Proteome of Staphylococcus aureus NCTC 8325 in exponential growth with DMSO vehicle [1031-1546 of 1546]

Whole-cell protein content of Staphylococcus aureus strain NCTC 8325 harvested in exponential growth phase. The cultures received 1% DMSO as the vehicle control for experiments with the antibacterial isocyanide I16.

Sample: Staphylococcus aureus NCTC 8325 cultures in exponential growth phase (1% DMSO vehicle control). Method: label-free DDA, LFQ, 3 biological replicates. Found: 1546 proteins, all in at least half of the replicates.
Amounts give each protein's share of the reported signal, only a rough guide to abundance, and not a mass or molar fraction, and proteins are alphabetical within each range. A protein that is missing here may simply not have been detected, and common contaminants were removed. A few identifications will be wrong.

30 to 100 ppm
acpS (Holo-[acyl-carrier-protein] synthase); agrB (Accessory gene regulator protein B); aroB (3-dehydroquinate synthase); arsC (Arsenate reductase); asd (Aspartate-semialdehyde dehydrogenase); birA (Bifunctional ligase/repressor BirA); cobB (NAD-dependent protein deacetylase); crtP (4,4'-diaponeurosporene oxygenase); crtQ (4,4'-diaponeurosporenoate glycosyltransferase); dacA (Diadenylate cyclase); dapH (2,3,4,5-tetrahydropyridine-2,6-dicarboxylate N-acetyltransferase); ecfA1 (Energy-coupling factor transporter ATP-binding protein EcfA1); esaA (Type VII secretion system accessory factor EsaA); esxB (Type VII secretion system extracellular protein B); fmtA (Teichoic acid D-alanine hydrolase); ftsL (Cell division protein FtsL); fur (Ferric uptake regulation protein); graS (Sensor histidine kinase GraS); gtfA (UDP-N-acetylglucosamine--peptide N-acetylglucosaminyltransferase GtfA subunit).
hflX (GTPase HflX); hlgC (Gamma-hemolysin component C); hptR (Transcriptional regulatory protein HptR); hssR (Heme response regulator HssR); isdI (Heme oxygenase (staphylobilin-producing) 2); lacR (Lactose phosphotransferase system repressor); lgt (Phosphatidylglycerol--prolipoprotein diacylglyceryl transferase); ltaS (Lipoteichoic acid synthase); lytH (Probable cell wall amidase LytH); mazF (Endoribonuclease MazF); mcsB (Protein-arginine kinase); mecA (Adapter protein MecA); menC (o-succinylbenzoate synthase); menD (2-succinyl-5-enolpyruvyl-6-hydroxy-3-cyclohexene-1-carboxylate synthase); mgt (Monofunctional glycosyltransferase); mnhD1 (Na(+)/H(+) antiporter subunit D1); moaA (GTP 3',8-cyclase); mprF (Phosphatidylglycerol lysyltransferase); mraY (Phospho-N-acetylmuramoyl-pentapeptide-transferase).
nadD (Probable nicotinate-nucleotide adenylyltransferase); narT (Probable nitrate transporter NarT); nfrA (NADPH-dependent oxidoreductase); nnrD (ADP-dependent (S)-NAD(P)H-hydrate dehydratase); nrdI (Protein NrdI); nreC (Oxygen regulatory protein NreC); potA (Spermidine/putrescine import ATP-binding protein PotA); prfB (Peptide chain release factor 2); priA (Primosomal protein N); purD (Phosphoribosylamine--glycine ligase); queC (7-cyano-7-deazaguanine synthase); queE (7-carboxy-7-deazaguanine synthase); queG (Epoxyqueuosine reductase); recD2 (ATP-dependent RecD-like DNA helicase); recX (Regulatory protein RecX); rimP (Ribosome maturation factor RimP); rnhC (Ribonuclease HIII); rnmV (Ribonuclease M5); rnpA (Ribonuclease P protein component).
rpmF (Large ribosomal subunit protein bL32); rpmH (Large ribosomal subunit protein bL34); rpmJ (Large ribosomal subunit protein bL36); rpsN (Small ribosomal subunit protein uS14A); rsgA (Small ribosomal subunit biogenesis GTPase RsgA); ruvB (Holliday junction branch migration complex subunit RuvB); SAOUHSC_00024 (Lactamase_B domain-containing protein); SAOUHSC_00034 (Persulfide-sensing transcriptional repressor CstR); SAOUHSC_00041 (TfoX_N domain-containing protein); SAOUHSC_00044 (HTH lysR-type domain-containing protein); SAOUHSC_00049 (AAA_12 domain-containing protein); SAOUHSC_00057 (M20_dimer domain-containing protein); SAOUHSC_00060 (PhoU domain-containing protein); SAOUHSC_00061 (Oleate hydratase); SAOUHSC_00067 (L-lactate permease); SAOUHSC_00119 (Capsular polysaccharide synthesis enzyme Cap8F); SAOUHSC_00129 (UDP-N-acetylglucosamine 2-epimerase); SAOUHSC_00158 (PTS system MurNAc-GlcNAc-specific EIIBC component); SAOUHSC_00160 (MurR/RpiR family transcriptional regulator).
SAOUHSC_00162 (Type I restriction enzyme endonuclease subunit); SAOUHSC_00164 (Sce7725 family protein); SAOUHSC_00167 (Peptide ABC transporter, ATP-binding protein, putative); SAOUHSC_00186 (Lipoprotein, putative); SAOUHSC_00200 (Membrane protein, putative); SAOUHSC_00234 (HTH gntR-type domain-containing protein); SAOUHSC_00276 (TIGR01741 family protein); SAOUHSC_00297 (MurR/RpiR family transcriptional regulator); SAOUHSC_00301 (Abhydrolase_3 domain-containing protein); SAOUHSC_00331 (HTH cro/C1-type domain-containing protein); SAOUHSC_00333 (ABC transporter, ATP-binding protein, putative); SAOUHSC_00342 (Chromosome partioning protein, ParB family, putative); SAOUHSC_00367 (L-cystine uptake protein TcyP); SAOUHSC_00382 (NAD(P)-bd_dom domain-containing protein); SAOUHSC_00398 (Restriction modification system specificity subunit, putative); SAOUHSC_00410 (CobW C-terminal domain-containing protein); SAOUHSC_00426 (Lipoprotein); SAOUHSC_00437 (Uncharacterized protein); SAOUHSC_00439 (HTH gntR-type domain-containing protein).
SAOUHSC_00441 (N-acetyltransferase domain-containing protein); SAOUHSC_00466 (Putative 4-diphosphocytidyl-2-C-methyl-D-erythritol kinase); SAOUHSC_00531 (M20_dimer domain-containing protein); SAOUHSC_00538 (Haloacid dehalogenase-like hydrolase, putative); SAOUHSC_00569 (APC family permease); SAOUHSC_00572 (ThrE domain-containing protein); SAOUHSC_00578 (Diphosphomevalonate decarboxylase); SAOUHSC_00581 (FAD-containing oxidoreductase); SAOUHSC_00607 (Cytosolic protein); SAOUHSC_00613 (Iron compound ABC transporter, substrate-binding protein, putative); SAOUHSC_00617 (Uncharacterized protein); SAOUHSC_00646 (Penicillin-binding protein 4, putative); SAOUHSC_00651 (DUF2179 domain-containing protein); SAOUHSC_00652 (Iron compound ABC transporter, ATP-binding protein); SAOUHSC_00667 (Putative hemin import ATP-binding protein HrtA); SAOUHSC_00676 (Cupin_5 domain-containing protein); SAOUHSC_00696 (Aldo_ket_red domain-containing protein); SAOUHSC_00699 (Deoxyribodipyrimidine photolyase, putative); SAOUHSC_00705 (Cys-tRNA(Pro)/Cys-tRNA(Cys) deacylase).
SAOUHSC_00711 (HlyC/CorC family transporter); SAOUHSC_00726 (AHS1 domain-containing protein); SAOUHSC_00731 (ABC transporter domain protein); SAOUHSC_00732 (Amino acid ABC transporter, permease protein, putative); SAOUHSC_00774 (HD domain-containing protein); SAOUHSC_00788 (Gluconeogenesis factor); SAOUHSC_00811 (N-acetyltransferase domain-containing protein); SAOUHSC_00862 (DUF1027 domain-containing protein); SAOUHSC_00897 (GP-PDE domain-containing protein); SAOUHSC_00939 (Globin); SAOUHSC_00940 (CYTH domain-containing protein); SAOUHSC_00941 (UPF0738 protein SAOUHSC_00941); SAOUHSC_00945 (Magnesium transporter MgtE); SAOUHSC_00982 (Isochorismate synthase); SAOUHSC_00996 (Uncharacterized protein SAOUHSC_00996); SAOUHSC_01025 (Uncharacterized protein); SAOUHSC_01049 (Spermidine/putrescine ABC transporter, spermidine/putrescine-binding protein, putative); SAOUHSC_01069 (SCP-like extracellular protein); SAOUHSC_01103 (Succinate dehydrogenase cytochrome b-558 subunit, putative).
SAOUHSC_01119 (Uncharacterized protein); SAOUHSC_01130 (YfcC family protein); SAOUHSC_01134 (DNA-binding protein); SAOUHSC_01160 (VOC domain-containing protein); SAOUHSC_01190 (Thiamine diphosphokinase); SAOUHSC_01245 (Ribosomal_L7Ae domain-containing protein); SAOUHSC_01253 (FtsK domain-containing protein); SAOUHSC_01258 (DUF3388 domain-containing protein); SAOUHSC_01285 (HTH merR-type domain-containing protein); SAOUHSC_01292 (DNA-binding protein); SAOUHSC_01321 (Threonine synthase); SAOUHSC_01354 (Sodium:alanine symporter family protein, putative); SAOUHSC_01376 (SWIM-type domain-containing protein); SAOUHSC_01412 (VWFA domain-containing protein); SAOUHSC_01450 (Amino acid permease); SAOUHSC_01470 (DnaB_2 domain-containing protein); SAOUHSC_01474 (CCA tRNA nucleotidyltransferase); SAOUHSC_01480 (Uncharacterized protein); SAOUHSC_01499 (Uncharacterized protein).
SAOUHSC_01502 (ATP-dependent DNA helicase RecQ, putative); SAOUHSC_01514 (Hypothetical phage protein); SAOUHSC_01579 (Hypothetical phage protein); SAOUHSC_01592 (Transcriptional regulator, Fur, putative); SAOUHSC_01602 (Transcriptional regulator, putative); SAOUHSC_01624 (Biotin carboxyl carrier protein of acetyl-CoA carboxylase); SAOUHSC_01649 (Rhomboid family protein); SAOUHSC_01660 (GTP cyclohydrolase 1 type 2 homolog); SAOUHSC_01670 (Cytidine deaminase); SAOUHSC_01677 (NfeD domain-containing protein); SAOUHSC_01709 (Acetyl-CoA carboxylase, biotin carboxylase, putative); SAOUHSC_01710 (Acetyl-CoA carboxylase, biotin carboxyl carrier protein, putative); SAOUHSC_01728 (Bac_luciferase domain-containing protein); SAOUHSC_01768 (DNA-3-methyladenine glycosylase I); SAOUHSC_01781 (Uncharacterized protein); SAOUHSC_01796 (Formamidopyrimidine-DNA glycosylase); SAOUHSC_01846 (Putative long chain fatty acid-CoA ligase VraA); SAOUHSC_01871 (Polysaccharide biosynthesis protein, putative); SAOUHSC_01872 (NAD(P)/FAD-dependent oxidoreductase).
SAOUHSC_01877 (Radical SAM core domain-containing protein); SAOUHSC_01899 (Staphylococcal protein); SAOUHSC_01957 (DUF1828 domain-containing protein); SAOUHSC_02010 (Uncharacterized protein); SAOUHSC_02036 (Phage structural protein, putative); SAOUHSC_02113 (RNA methyltransferase, TrmA family, putative); SAOUHSC_02129 (Staphostatin_A domain-containing protein); SAOUHSC_02134 (Nitric oxide synthase oxygenase); SAOUHSC_02135 (Prephenate dehydratase); SAOUHSC_02161 (MHC class II analog protein); SAOUHSC_02246 (Fe/B12 periplasmic-binding domain-containing protein); SAOUHSC_02258 (Nitroreductase domain-containing protein); SAOUHSC_02259 (CN hydrolase domain-containing protein); SAOUHSC_02264 (Accessory gene regulator protein C); SAOUHSC_02268 (Sucrose-6-phosphate hydrolase); SAOUHSC_02274 (ABC transporter, ATP-binding protein, putative); SAOUHSC_02298 (RNA polymerase sigma factor); SAOUHSC_02309 (YdbS-like PH domain-containing protein); SAOUHSC_02355 (UPF0340 protein SAOUHSC_02355).
SAOUHSC_02382 (DUF393 domain-containing protein); SAOUHSC_02388 (HTH arsR-type domain-containing protein); SAOUHSC_02404 (DUF1542 domain-containing protein); SAOUHSC_02445 (Zinc-type alcohol dehydrogenase-like protein); SAOUHSC_02448 (Alpha/beta hydrolase); SAOUHSC_02450 (PTS system lactose-specific EIICB component); SAOUHSC_02451 (PTS system lactose-specific EIIA component); SAOUHSC_02474 (Uncharacterized protein); SAOUHSC_02519 (N-acetyltransferase domain-containing protein); SAOUHSC_02529 (Glyoxalase-like_dom domain-containing protein); SAOUHSC_02530 (HTH marR-type domain-containing protein); SAOUHSC_02538 (Molybdopterin synthase sulfur carrier subunit); SAOUHSC_02540 (Molybdopterin converting factor moa, putative); SAOUHSC_02556 (Acyl-CoA dehydrogenase); SAOUHSC_02575 (DUF4870 domain-containing protein); SAOUHSC_02580 (N-acetylmuramoyl-L-alanine amidase, putative); SAOUHSC_02585 (Lactose phosphotransferase system repressor); SAOUHSC_02590 (AA_permease domain-containing protein); SAOUHSC_02614 (Aldose 1-epimerase).
SAOUHSC_02619 (ABC transporter domain-containing protein); SAOUHSC_02621 (Putative 3-methyladenine DNA glycosylase); SAOUHSC_02651 (N-acetyltransferase domain-containing protein); SAOUHSC_02664 (Transcriptional regulator, putative); SAOUHSC_02689 (Activator of Hsp90 ATPase homologue 1/2-like C-terminal domain-containing protein); SAOUHSC_02692 (Antitoxin); SAOUHSC_02695 (DUF4467 domain-containing protein); SAOUHSC_02704 (ZT_dimer domain-containing protein); SAOUHSC_02723 (Glycerate kinase, putative); SAOUHSC_02739 (2-dehydropantoate 2-reductase); SAOUHSC_02742 (Amino acid transporter, putative); SAOUHSC_02751 (Carboxylic ester hydrolase); SAOUHSC_02757 (Antitoxin); SAOUHSC_02760 (Glutamate synthase alpha subunit, putative); SAOUHSC_02774 (CMD domain-containing protein); SAOUHSC_02790 (DUF3427 domain-containing protein); SAOUHSC_02811 (RelA_SpoT domain-containing protein); SAOUHSC_02826 (HTH marR-type domain-containing protein); SAOUHSC_02846 (Acyl-CoA thioesterase).
SAOUHSC_02886 (N-acetyltransferase domain-containing protein); SAOUHSC_02899 (Amidohydro-rel domain-containing protein); SAOUHSC_02920 (2-dehydropantoate 2-reductase); SAOUHSC_02942 (Anaerobic ribonucleoside-triphosphate reductase, putative); SAOUHSC_02956 (DNA-binding response regulator, putative); SAOUHSC_02991 (Flavin_Reduct domain-containing protein); SAOUHSC_03041 (Uncharacterized protein); secA2 (Protein translocase subunit SecA 2); sfnaD (D-ornithine--citrate ligase); sspP (Staphopain A); tagX (Putative glycosyltransferase TagX); tarA (N-acetylglucosaminyldiphosphoundecaprenol N-acetyl-beta-D-mannosaminyltransferase); tarK (Teichoic acid ribitol-phosphate polymerase TarK); tcaA (Membrane-associated protein TcaA); tmcAL (tRNA(Met) cytidine acetate ligase); trmB (tRNA (guanine-N(7)-)-methyltransferase); truA (tRNA pseudouridine synthase A); ung (Uracil-DNA glycosylase); uppP (Undecaprenyl-diphosphatase).
uvrC (UvrABC system protein C); xerC (Tyrosine recombinase XerC); xerD (Tyrosine recombinase XerD); xseA (Exodeoxyribonuclease 7 large subunit); xseB (Exodeoxyribonuclease 7 small subunit); ybeY (Endoribonuclease YbeY); yqeK (Bis(5'-nucleosyl)-tetraphosphatase, symmetrical).

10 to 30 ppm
addB (ATP-dependent helicase/deoxyribonuclease subunit B); arcR (HTH-type transcriptional regulator ArcR); aroD (3-dehydroquinate dehydratase); chp (Chemotaxis inhibitory protein); clfA (Clumping factor A); clfB (Clumping factor B); cntD (Metal-staphylopine import system ATP-binding protein CntD); copZ (Copper chaperone CopZ); crtN (4,4'-diapophytoene desaturase (4,4'-diaponeurosporene-forming)); cvfC (Conserved virulence factor C); dabA (Probable inorganic carbon transporter subunit DabA); dapA (4-hydroxy-tetrahydrodipicolinate synthase); dapB (4-hydroxy-tetrahydrodipicolinate reductase).
dinG (3'-5' exonuclease DinG); dnaB (Replicative helicase loading/DNA remodeling protein DnaB); dnaG (DNA primase); ecfA2 (Energy-coupling factor transporter ATP-binding protein EcfA2); glcT (Protein GlcT); hemA (Glutamyl-tRNA reductase); hisC (Histidinol-phosphate aminotransferase); hptS (Sensor protein kinase HptS); hrcA (Heat-inducible transcription repressor HrcA); isaB (Immunodominant staphylococcal antigen B); lip2 (Lipase 2); menH (Putative 2-succinyl-6-hydroxy-2,4-cyclohexadiene-1-carboxylate synthase); metE (5-methyltetrahydropteroyltriglutamate--homocysteine methyltransferase).
metN2 (Methionine import ATP-binding protein MetN 2); miaA (tRNA dimethylallyltransferase); mnhA1 (Na(+)/H(+) antiporter subunit A1); mnhE2 (Putative antiporter subunit mnhE2); mnhG1 (Na(+)/H(+) antiporter subunit G1); mobA (Probable molybdenum cofactor guanylyltransferase); murQ (N-acetylmuramic acid 6-phosphate etherase); nreB (Oxygen sensor histidine kinase NreB); pcp (Pyrrolidone-carboxylate peptidase); pcrB (Heptaprenylglyceryl phosphate synthase); plsY (Glycerol-3-phosphate acyltransferase); prp (Ribosomal processing cysteine protease Prp); psuG (Pseudouridine-5-phosphate glycosidase).
ptpB (Low molecular weight protein-tyrosine-phosphatase PtpB); purN (Phosphoribosylglycinamide formyltransferase); pyrE (Orotate phosphoribosyltransferase); recF (DNA replication and repair protein RecF); ribBA (Riboflavin biosynthesis protein RibBA); SAOUHSC_00022 (YycH domain-containing protein); SAOUHSC_00023 (YycI domain-containing protein); SAOUHSC_00054 (Uncharacterized lipoprotein SAOUHSC_00054); SAOUHSC_00085 (Uncharacterized protein); SAOUHSC_00096 (Transcriptional regulator, GntR family, putative); SAOUHSC_00107 (Bifunctional metallophosphatase/5'-nucleotidase); SAOUHSC_00115 (Non-specific protein-tyrosine kinase); SAOUHSC_00117 (Capsular polysaccharide biosynthesis protein Cap5D, putative).
SAOUHSC_00134 (Uncharacterized protein); SAOUHSC_00156 (DUF871 domain-containing protein); SAOUHSC_00176 (Maltodextrin-binding protein); SAOUHSC_00182 (Isoprenylcysteine carboxyl methyltransferase family protein); SAOUHSC_00199 (Acyl CoA:acetate/3-ketoacid CoA transferase); SAOUHSC_00202 (DUF488 domain-containing protein); SAOUHSC_00215 (PTS system component, putative); SAOUHSC_00237 (Methyltransf_25 domain-containing protein); SAOUHSC_00287 (Putative hemin import ATP-binding protein HrtA); SAOUHSC_00302 (Oxidored_FMN domain-containing protein); SAOUHSC_00313 (Mannitol-specific phosphotransferase enzyme IIA component); SAOUHSC_00317 (Glycerol-3-phosphate transporter); SAOUHSC_00324 (Ribosomal-protein-serine acetyltransferase, putative).
SAOUHSC_00337 (Cyclase family protein); SAOUHSC_00345 (Cytosolic protein); SAOUHSC_00376 (Phage protein); SAOUHSC_00407 (Cytosolic protein); SAOUHSC_00408 (Uncharacterized protein); SAOUHSC_00430 (N-acetyltransferase domain-containing protein); SAOUHSC_00434 (Transcriptional regulator, lysR family, putative); SAOUHSC_00450 (Orn/Lys/Arg decarboxylase, putative); SAOUHSC_00456 (Initiation-control protein YabA); SAOUHSC_00497 (HTH-type transcriptional regulator NorG); SAOUHSC_00547 (Glycos_transf_1 domain-containing protein); SAOUHSC_00561 (Protein VraX); SAOUHSC_00584 (LXG domain-containing protein).
SAOUHSC_00606 (HD domain-containing protein); SAOUHSC_00610 (DUF1934 family protein); SAOUHSC_00633 (Na_H_Exchanger domain-containing protein); SAOUHSC_00642 (Transport permease protein); SAOUHSC_00659 (Uncharacterized protein); SAOUHSC_00661 (Abhydrolase_3 domain-containing protein); SAOUHSC_00678 (DUF402 domain-containing protein); SAOUHSC_00683 (DUF1129 family protein); SAOUHSC_00692 (ABC transporter ATP-binding protein/permease); SAOUHSC_00693 (Amino acid ABC transporter ATP-binding/permease protein); SAOUHSC_00702 (PPC domain-containing protein); SAOUHSC_00716 (DoxX family protein); SAOUHSC_00724 (Chorismate binding enzyme, putative).
SAOUHSC_00754 (EMYY motif lipoprotein); SAOUHSC_00759 (ThrE domain-containing protein); SAOUHSC_00784 (Tetratricopeptide repeat protein); SAOUHSC_00827 (Histidine phosphatase family protein); SAOUHSC_00844 (Lipoprotein); SAOUHSC_00858 (DUF72 domain-containing protein); SAOUHSC_00870 (Teichoic acid D-alanyltransferase); SAOUHSC_00925 (ABC transporter domain-containing protein); SAOUHSC_00927 (Oligopeptide ABC transporter, substrate-binding protein, putative); SAOUHSC_00948 (AI-2E family transporter); SAOUHSC_00960 (5_nucleotid_C domain-containing protein); SAOUHSC_00979 (N-acetyltransferase domain-containing protein); SAOUHSC_00989 (Aminotransferase).
SAOUHSC_01031 (Cytochrome d ubiquinol oxidase, subunit I, putative); SAOUHSC_01044 (UPF0223 protein SAOUHSC_01044); SAOUHSC_01045 (HTH cro/C1-type domain-containing protein); SAOUHSC_01070 (YlbF family regulator); SAOUHSC_01108 (Phosphoesterase); SAOUHSC_01123 (XRE family transcriptional regulator); SAOUHSC_01152 (Purine nucleoside phosphorylase); SAOUHSC_01257 (SDR family NAD(P)-dependent oxidoreductase); SAOUHSC_01270 (YlbF family regulator); SAOUHSC_01279 (Hydrolase, alpha/beta fold family domain protein); SAOUHSC_01290 (DNA-binding protein); SAOUHSC_01297 (Uncharacterized protein); SAOUHSC_01310 (Cardiolipin synthase).
SAOUHSC_01318 (Uncharacterized protein); SAOUHSC_01399 (Uncharacterized hydrolase SAOUHSC_01399); SAOUHSC_01440 (Probable queuosine precursor transporter); SAOUHSC_01443 (RNase H type-1 domain-containing protein); SAOUHSC_01464 (DUF1798 family protein); SAOUHSC_01565 (Phage-related protein); SAOUHSC_01600 (HTH araC/xylS-type domain-containing protein); SAOUHSC_01648 (Uncharacterized protein); SAOUHSC_01657 (ABC transporter, putative); SAOUHSC_01686 (Heme chaperone HemW); SAOUHSC_01706 (Fido domain-containing protein); SAOUHSC_01712 (AHS1 domain-containing protein); SAOUHSC_01724 (Uncharacterized protein).
SAOUHSC_01761 (DUF4930 family protein); SAOUHSC_01799 (Sensor protein kinase WalK); SAOUHSC_01825 (Aminotran_5 domain-containing protein); SAOUHSC_01831 (Uncharacterized protein); SAOUHSC_01833 (D-3-phosphoglycerate dehydrogenase); SAOUHSC_01863 (PepSY domain-containing protein); SAOUHSC_01889 (Riboflavin biosynthesis protein RibD); SAOUHSC_01890 (NAD_binding_9 domain-containing protein); SAOUHSC_01913 (Nudix hydrolase domain-containing protein); SAOUHSC_01966 (Multidrug ABC transporter ATP-binding protein); SAOUHSC_01992 (Phosphotransferase system, EIIC domain protein); SAOUHSC_02001 (Aromatic acid exporter family protein); SAOUHSC_02003 (Putative multidrug export ATP-binding/permease protein SAOUHSC_02003).
SAOUHSC_02004 (Nucleoside triphosphate/diphosphate phosphatase); SAOUHSC_02006 (Metal-dependent hydrolase); SAOUHSC_02029 (Phi ETA orf 56-like protein); SAOUHSC_02080 (Bacteriophage L54a, antirepressor, putative); SAOUHSC_02099 (Sensor protein VraS); SAOUHSC_02100 (DUF2154 domain-containing protein); SAOUHSC_02110 (Exonuclease domain-containing protein); SAOUHSC_02139 (Pyrazinamidase/nicotinamidase, putative); SAOUHSC_02146 (Peptidase C45 hydrolase domain-containing protein); SAOUHSC_02147 (DUF4097 domain-containing protein); SAOUHSC_02148 (DUF1700 domain-containing protein); SAOUHSC_02154 (ABC transporter, ATP-binding protein, putative); SAOUHSC_02155 (HTH gntR-type domain-containing protein).
SAOUHSC_02232 (Phi PVL orf 33-like protein); SAOUHSC_02244 (Probable succinyl-diaminopimelate desuccinylase); SAOUHSC_02248 (N-acetyltransferase domain-containing protein); SAOUHSC_02279 (TsaD domain-containing protein); SAOUHSC_02296 (Protein SprT-like); SAOUHSC_02307 (bPH_2 domain-containing protein); SAOUHSC_02320 (Uncharacterized protein); SAOUHSC_02323 (Cardiolipin synthase); SAOUHSC_02324 (HD domain-containing protein); SAOUHSC_02330 (Phosphomethylpyrimidine kinase); SAOUHSC_02357 (Threonylcarbamoyl-AMP synthase); SAOUHSC_02374 (Peptidase M20 domain-containing protein 2); SAOUHSC_02471 (Uncharacterized protein).
SAOUHSC_02472 (AAA domain-containing protein); SAOUHSC_02525 (Efflux RND transporter permease subunit); SAOUHSC_02584 (Inositol monophosphatase family protein); SAOUHSC_02601 (Na+/H+ antiporter, putative); SAOUHSC_02618 (ABC-2 type transporter transmembrane domain-containing protein); SAOUHSC_02631 (HTH tetR-type domain-containing protein); SAOUHSC_02653 (GCN5-related N-acetyltransferase); SAOUHSC_02659 (HTH tetR-type domain-containing protein); SAOUHSC_02667 (Cation:dicarboxylase symporter family transporter); SAOUHSC_02677 (GAF domain-containing protein); SAOUHSC_02682 (Uroporphyrinogen-III C-methyltransferase); SAOUHSC_02686 (N-acetyltransferase domain-containing protein); SAOUHSC_02698 (Amino acid ABC transproter, permease protein, putative).
SAOUHSC_02724 (Uncharacterized protein); SAOUHSC_02727 (Peptidase_C39_2 domain-containing protein); SAOUHSC_02731 (Na_H_Exchanger domain-containing protein); SAOUHSC_02733 (Membrane protein, putative); SAOUHSC_02788 (Uncharacterized lipoprotein SAOUHSC_02788); SAOUHSC_02789 (Uncharacterized lipoprotein SAOUHSC_02789); SAOUHSC_02852 (HTH lysR-type domain-containing protein); SAOUHSC_02855 (LysM domain protein); SAOUHSC_02861 (Methylated-DNA--protein-cysteine methyltransferase); SAOUHSC_02866 (SSD domain-containing protein); SAOUHSC_02867 (HTH tetR-type domain-containing protein); SAOUHSC_02876 (Aminotransferase); SAOUHSC_02898 (SDR family NAD(P)-dependent oxidoreductase).
SAOUHSC_02906 (Uncharacterized protein); SAOUHSC_02908 (Probable ketoamine kinase SAOUHSC_02908); SAOUHSC_03026 (DUF1129 family protein); SAOUHSC_03027 (PadR domain-containing protein); sarX (HTH-type transcriptional regulator SarX); sbcD (Nuclease SbcCD subunit D); secY (Protein translocase subunit SecY); splB (Serine protease SplB); spxH (ClpXP adapter protein SpxH); sraP (Serine-rich adhesin for platelets); ssaA (Staphylococcal secretory antigen SsaA); tadA (tRNA-specific adenosine deaminase); tarB (Teichoic acid glycerol-phosphate primase).
tarJ' (Ribulose-5-phosphate reductase 2); trhO (tRNA uridine(34) hydroxylase); trpB (Tryptophan synthase beta chain); ugtP (Processive diacylglycerol beta-glucosyltransferase); ureE (Urease accessory protein UreE); ureG (Urease accessory protein UreG).

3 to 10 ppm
aroK (Shikimate kinase); copA (Copper-exporting P-type ATPase); emp (Extracellular matrix protein-binding protein emp); essC (Type VII secretion system protein EssC); essD (Type VII secretion system protein EssD); flp (Protein flp); graX (Auxiliary protein GraX); gtfB (UDP-N-acetylglucosamine--peptide N-acetylglucosaminyltransferase stabilizing protein GtfB); hlgB (Gamma-hemolysin component B); hrtA (Putative hemin import ATP-binding protein HrtA); ilvC (Ketol-acid reductoisomerase (NADP(+))); lacC (Tagatose-6-phosphate kinase); lyrA (Lysostaphin resistance protein A); menA (1,4-dihydroxy-2-naphthoate octaprenyltransferase); pxpA (5-oxoprolinase subunit A); SAOUHSC_00094 (Uncharacterized protein SAOUHSC_00094); SAOUHSC_00114 (Capsular polysaccharide biosynthesis protein, putative); SAOUHSC_00195 (Probable acetyl-CoA acyltransferase); SAOUHSC_00196 (enoyl-CoA hydratase); SAOUHSC_00197 (Glutaryl-CoA dehydrogenase); SAOUHSC_00294 (Na+/proline symporter); SAOUHSC_00319 (Bac_luciferase domain-containing protein); SAOUHSC_00428 (Uncharacterized protein); SAOUHSC_00687 (N-acetyltransferase domain-containing protein); SAOUHSC_00723 (Chorismate_bind domain-containing protein); SAOUHSC_00841 (Thioredoxin domain-containing protein); SAOUHSC_01114 (Fibrinogen-binding protein).
SAOUHSC_01137 (Noncanonical pyrimidine nucleotidase, YjjG family); SAOUHSC_01260 (CDP-diacylglycerol--glycerol-3-phosphate 3-phosphatidyltransferase); SAOUHSC_01319 (Aspartokinase); SAOUHSC_01644 (Lactamase_B domain-containing protein); SAOUHSC_01690 (DNA_pol3_delta domain-containing protein); SAOUHSC_01773 (Uroporphyrinogen-III synthase); SAOUHSC_01830 (GP-PDE domain-containing protein); SAOUHSC_01864 (Lactamase_B domain-containing protein); SAOUHSC_02061 (Phi PVL orf 50-like protein); SAOUHSC_02097 (YihY/virulence factor BrkB family protein); SAOUHSC_02442 (DUF2273 domain-containing protein); SAOUHSC_02551 (N-acetyltransferase domain-containing protein); SAOUHSC_02581 (DUF1641 domain-containing protein); SAOUHSC_02599 (Hex regulon repressor, putative); SAOUHSC_02608 (HTH lysR-type domain-containing protein); SAOUHSC_02660 (Magnesium transporter CorA family protein); SAOUHSC_02708 (Gamma-hemolysin h-gamma-ii subunit, putative); SAOUHSC_02729 (Amino acid ABC transporter-like protein, putative); SAOUHSC_02741 (Amino acid ABC transporter, permease protein, putative); SAOUHSC_02910 (Uncharacterized protein).

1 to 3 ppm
SAOUHSC_01991 (ABC transporter, permease protein, putative).